Fructose-bisphosphate aldolase A (ALDOA) in Oryctolagus cuniculus

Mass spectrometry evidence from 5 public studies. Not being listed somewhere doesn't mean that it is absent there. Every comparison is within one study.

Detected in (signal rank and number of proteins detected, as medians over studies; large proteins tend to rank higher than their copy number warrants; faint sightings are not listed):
• heart left ventricle: #28 of 4300 (1 study)
• seminal plasma: #60 of 460 (1 study)
• adipose-derived mesenchymal stem cells: #160 of 1800 (1 study)
• liver: #700 of 1100 (1 study)
• liver (Oryctolagus cuniculus with Rabbit haemorrhagic disease virus): #720 of 1200 (1 study)

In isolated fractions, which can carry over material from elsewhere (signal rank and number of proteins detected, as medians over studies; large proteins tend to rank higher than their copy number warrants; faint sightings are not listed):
• brain, extracellular vesicles: #24 of 1600 (1 study)
• sperm, membranes: #37 of 680 (1 study)